# Proteome changes in wild-type human HFF-1 fibroblasts 72 h after cytomegalovirus infection [1-196 of 1373]

This comparison looks at wild-type HFF-1 primary human foreskin fibroblasts 72 h after infection with human cytomegalovirus (HCMV) at MOI 0.1, against mock-treated cells. By this time the virus has begun replicating its DNA and producing late proteins. Infection also induces interferon-stimulated genes and drives host cells toward a replication-permissive, cell-cycle-like state.

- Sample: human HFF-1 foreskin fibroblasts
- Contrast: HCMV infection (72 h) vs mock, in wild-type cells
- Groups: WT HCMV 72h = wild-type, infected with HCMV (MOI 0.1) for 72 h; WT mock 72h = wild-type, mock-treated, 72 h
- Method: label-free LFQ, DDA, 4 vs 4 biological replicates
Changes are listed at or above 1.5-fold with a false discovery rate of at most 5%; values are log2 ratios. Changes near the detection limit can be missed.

Of 5149 proteins tested, 691 were higher and 682 lower in “WT HCMV 72h” than in “WT mock 72h”.

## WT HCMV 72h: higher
- MX1 [P20591] — +10.7, 4/4 agree
- IFIT2 [P09913] — +9.6, 4/4 agree
- MKI67 [P46013] — +5.9, 4/4 agree
- OAS3 [Q9Y6K5] — +5.7, 4/4 agree
- IFIT3 [O14879] — +5.1, 4/4 agree
- KIF11 [P52732] — +4.7, 4/4 agree
- ANLN [Q9NQW6] — +4.5, 4/4 agree
- DDX60 [Q8IY21] — +4.4, 4/4 agree
- RIGI [O95786] — +4.4, 4/4 agree
- TPX2 [Q9ULW0] — +4.3, 4/4 agree
- IFIT1 [P09914] — +4.2, 4/4 agree
- ISG15 [P05161] — +4.2, 4/4 agree
- MX2 [P20592] — +4.0, 4/4 agree
- SMTN [P53814] — +3.6, 4/4 agree
- KIF23 [Q02241] — +3.3, 4/4 agree
- RRM2 [P31350] — +3.1, 4/4 agree
- TOP2A [P11388] — +2.9, 4/4 agree
- RACGAP1 [Q9H0H5] — +2.8, 4/4 agree
- PLAU [P00749] — +2.7, 4/4 agree
- LIG1 [P18858] — +2.6, 4/4 agree
- KIF4A [O95239] — +2.5, 4/4 agree
- RIF1 [Q5UIP0] — +2.4, 4/4 agree
- TYMP [P19971] — +2.4, 4/4 agree
- UHRF1 [Q96T88] — +2.4, 4/4 agree
- HLA-B [P01889] — +2.4, 4/4 agree
- HLA-C [P10321] — +2.3, 4/4 agree
- WDHD1 [O75717] — +2.2, 4/4 agree
- ESF1 [Q9H501] — +2.2, 4/4 agree
- CIT [O14578] — +2.1, 4/4 agree
- HMGCR [P04035] — +2.1, 4/4 agree
- CENPF [P49454] — +2.0, 4/4 agree
- COL4A2 [P08572] — +2.0, 4/4 agree
- EEF1A2 [Q05639] — +2.0, 4/4 agree
- FAM210A [Q96ND0] — +1.9, 4/4 agree
- STX3 [Q13277] — +1.9, 4/4 agree
- AFF4 [Q9UHB7] — +1.8, 4/4 agree
- RB1 [P06400] — +1.8, 4/4 agree
- KIF2C [Q99661] — +1.8, 4/4 agree
- SLC4A2 [P04920] — +1.8, 4/4 agree
- HELZ2 [Q9BYK8] — +1.8, 4/4 agree
- TYMS [P04818] — +1.8, 4/4 agree
- DDX10 [Q13206] — +1.8, 4/4 agree
- KPNA2 [P52292] — +1.7, 4/4 agree
- SPRY4 [Q9C004] — +1.7, 4/4 agree
- DTX3L [Q8TDB6] — +1.7, 4/4 agree
- UGCG [Q16739] — +1.7, 4/4 agree
- TAP2 [Q03519] — +1.7, 4/4 agree
- SAMHD1 [Q9Y3Z3] — +1.7, 4/4 agree
- LGALS3BP [Q08380] — +1.6, 4/4 agree
- SLC29A1 [Q99808] — +1.6, 4/4 agree
- SEC11C [Q9BY50] — +1.6, 4/4 agree
- PTGS2 [P35354] — +1.6, 4/4 agree
- SAMD9L [Q8IVG5] — +1.6, 4/4 agree
- RAB27B [O00194] — +1.6, 4/4 agree
- SYNM [O15061] — +1.6, 4/4 agree
- BAZ1A [Q9NRL2] — +1.6, 4/4 agree
- PARP9 [Q8IXQ6] — +1.6, 4/4 agree
- CLN3 [Q13286] — +1.6, 4/4 agree
- COX6B1 [P14854] — +1.5, 4/4 agree
- RNF149 [Q8NC42] — +1.5, 4/4 agree
- SELENOK [Q9Y6D0] — +1.5, 4/4 agree
- PNPT1 [Q8TCS8] — +1.5, 4/4 agree
- GOLM1 [Q8NBJ4] — +1.5, 4/4 agree
- REEP4 [Q9H6H4] — +1.5, 4/4 agree
- CHD1 [O14646] — +1.5, 4/4 agree
- CD46 [P15529] — +1.5, 4/4 agree
- APOL2 [Q9BQE5] — +1.5, 4/4 agree
- PVR [P15151] — +1.4, 4/4 agree
- DDX21 [Q9NR30] — +1.4, 4/4 agree
- STAT1 [P42224] — +1.4, 4/4 agree
- TMEM70 [Q9BUB7] — +1.4, 4/4 agree
- ZC3HAV1 [Q7Z2W4] — +1.4, 4/4 agree
- TAP1 [Q03518] — +1.4, 4/4 agree
- STXBP2 [Q15833] — +1.4, 4/4 agree
- UBE2L6 [O14933] — +1.4, 4/4 agree
- TRIM21 [P19474] — +1.4, 4/4 agree

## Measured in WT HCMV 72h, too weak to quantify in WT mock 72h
- OAS2 [P29728] — 4/4 replicates
- BST2 [Q10589] — 4/4 replicates
- OAS1 [P00973] — 4/4 replicates
- CMPK2 [Q5EBM0] — 4/4 replicates
- NMES1 [Q9C002] — 4/4 replicates
- PRC1 [O43663] — 4/4 replicates
- MSMO1 [Q15800] — 4/4 replicates
- CDCP1 [Q9H5V8] — 4/4 replicates
- KIF22 [Q14807] — 4/4 replicates
- LGALS9 [O00182] — 4/4 replicates
- HMMR [O75330] — 4/4 replicates
- SHCBP1 [Q8NEM2] — 4/4 replicates
- HERC6 [Q8IVU3] — 4/4 replicates
- RAB11FIP1 [Q6WKZ4] — 4/4 replicates
- INCENP [Q9NQS7] — 4/4 replicates
- HERC5 [Q9UII4] — 4/4 replicates
- CCNB1 [P14635] — 4/4 replicates
- UBE2S [Q16763] — 4/4 replicates
- CKAP2 [Q8WWK9] — 4/4 replicates
- CRIM1 [Q9NZV1] — 4/4 replicates
- CTSS [P25774] — 4/4 replicates
- ISG20 [Q96AZ6] — 4/4 replicates
- SLC20A1 [Q8WUM9] — 4/4 replicates
- UBE2T [Q9NPD8] — 4/4 replicates
- NCAPD3 [P42695] — 4/4 replicates
- ULBP2/RAET1G/RAET1L [Q9BZM5] — 4/4 replicates

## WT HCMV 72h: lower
- COL3A1 [P02461] — -5.1, 4/4 agree
- COL1A1 [P02452] — -4.7, 4/4 agree
- COL1A2 [P08123] — -3.8, 4/4 agree
- PDCD4 [Q53EL6] — -3.8, 4/4 agree
- COL12A1 [Q99715] — -3.2, 4/4 agree
- PCOLCE [Q15113] — -3.0, 4/4 agree
- LMOD1 [P29536] — -2.8, 4/4 agree
- COLEC12 [Q5KU26] — -2.7, 4/4 agree
- SYNPO2 [Q9UMS6] — -2.7, 4/4 agree
- PDE5A [O76074] — -2.6, 4/4 agree
- DHRS3 [O75911] — -2.6, 4/4 agree
- PDGFRA [P16234] — -2.6, 4/4 agree
- MXRA5 [Q9NR99] — -2.5, 4/4 agree
- ARMC9 [Q7Z3E5] — -2.5, 4/4 agree
- WNT5A [P41221] — -2.4, 4/4 agree
- PTPN13 [Q12923] — -2.4, 4/4 agree
- HSPB6 [O14558] — -2.4, 4/4 agree
- IRAG1 [Q9Y6F6] — -2.2, 4/4 agree
- TRHDE [Q9UKU6] — -2.2, 4/4 agree
- IGFBP5 [P24593] — -2.2, 4/4 agree
- ADGRA2 [Q96PE1] — -2.1, 2/2 agree
- CTHRC1 [Q96CG8] — -2.1, 4/4 agree
- CEMIP [Q8WUJ3] — -2.1, 4/4 agree
- ALDH1A1 [P00352] — -2.1, 4/4 agree
- MYL9 [P24844] — -2.1, 4/4 agree
- TPM1 [P09493] — -2.1, 4/4 agree
- LMCD1 [Q9NZU5] — -2.0, 4/4 agree
- ELN [P15502] — -2.0, 2/2 agree
- PLEKHA5 [Q9HAU0] — -2.0, 4/4 agree
- DCLK2 [Q8N568] — -2.0, 4/4 agree
- GPC1 [P35052] — -1.9, 4/4 agree
- SDC2 [P34741] — -1.9, 4/4 agree
- BICC1 [Q9H694] — -1.9, 4/4 agree
- SGCD [Q92629] — -1.9, 4/4 agree
- ADAMTS1 [Q9UHI8] — -1.9, 4/4 agree
- COL5A1 [P20908] — -1.9, 4/4 agree
- TNS2 [Q63HR2] — -1.9, 4/4 agree
- FHL1 [Q13642] — -1.9, 4/4 agree
- SERF2 [P84101] — -1.9, 3/3 agree
- PPP1R9B [Q96SB3] — -1.8, 4/4 agree
- MASP1 [P48740] — -1.8, 4/4 agree
- APPL2 [Q8NEU8] — -1.8, 4/4 agree
- TAGLN [Q01995] — -1.8, 4/4 agree
- PTGIS [Q16647] — -1.8, 4/4 agree
- FBLIM1 [Q8WUP2] — -1.8, 4/4 agree
- TPM2 [P07951] — -1.8, 4/4 agree
- ARHGAP35 [Q9NRY4] — -1.7, 4/4 agree
- SNX18 [Q96RF0] — -1.7, 4/4 agree
- TMEM119 [Q4V9L6] — -1.7, 4/4 agree
- LXN [Q9BS40] — -1.7, 4/4 agree
- PBX1 [P40424] — -1.7, 4/4 agree
- NFATC4 [Q14934] — -1.7, 3/3 agree
- GJA1 [P17302] — -1.7, 4/4 agree
- MYLK [Q15746] — -1.7, 4/4 agree
- C1orf198 [Q9H425] — -1.7, 4/4 agree
- PALLD [Q8WX93] — -1.6, 4/4 agree
- NFIX [Q14938] — -1.6, 4/4 agree
- DCN [P07585] — -1.6, 2/2 agree
- TGFB1I1 [O43294] — -1.6, 4/4 agree
- METTL26 [Q96S19] — -1.6, 2/2 agree
- THBS1 [P07996] — -1.6, 4/4 agree
- PDGFRB [P09619] — -1.6, 4/4 agree
- ITGA11 [Q9UKX5] — -1.6, 4/4 agree
- ARHGAP5 [Q13017] — -1.6, 4/4 agree
- CALD1 [Q05682] — -1.6, 4/4 agree
- LOX [P28300] — -1.6, 4/4 agree
- CRABP2 [P29373] — -1.6, 4/4 agree
- ITGA4 [P13612] — -1.6, 4/4 agree
- COL5A2 [P05997] — -1.6, 4/4 agree
- PDLIM2 [Q96JY6] — -1.6, 4/4 agree
- H1-1 [Q02539] — -1.5, 4/4 agree
- RFLNB [Q8N5W9] — -1.5, 3/3 agree
- SLC8A1 [P32418] — -1.5, 4/4 agree
- FBLN1 [P23142] — -1.5, 4/4 agree
- DENND2B [P78524] — -1.5, 3/3 agree
- CDK6 [Q00534] — -1.5, 4/4 agree
- ACO1 [P21399] — -1.5, 4/4 agree

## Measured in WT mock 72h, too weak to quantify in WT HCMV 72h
- PPP2R5A [Q15172] — 4/4 replicates
- PCDH18 [Q9HCL0] — 4/4 replicates
- CHRM2 [P08172] — 4/4 replicates
- RALGPS2 [Q86X27] — 4/4 replicates
- MOB3A [Q96BX8] — 4/4 replicates
- FBLN5 [Q9UBX5] — 4/4 replicates
- ATXN1 [P54253] — 4/4 replicates
- SLIT3 [O75094] — 4/4 replicates
- SVEP1 [Q4LDE5] — 4/4 replicates
- USP53 [Q70EK8] — 4/4 replicates
- GPC6 [Q9Y625] — 4/4 replicates
- LOXL1 [Q08397] — 4/4 replicates
- GSPT2 [Q8IYD1] — 4/4 replicates
- PCDHGB5 [Q9Y5G0] — 4/4 replicates
- RGCC [Q9H4X1] — 4/4 replicates
- ELF1 [P32519] — 4/4 replicates
- MAPKAP1 [Q9BPZ7] — 4/4 replicates

Besides interferon-stimulated proteins (MX1, IFIT2, OAS1–3, BST2), many proteins of mitosis and DNA replication increase, including Ki-67, KIF11, anillin, TOP2A, LIG1, UHRF1 and GINS4. Fibrillar collagens, elastin and matrix-associated proteins decrease, and FBLN5, LOXL1 and SLIT3 are detected only in mock cells. The culture contains both infected and uninfected bystander cells.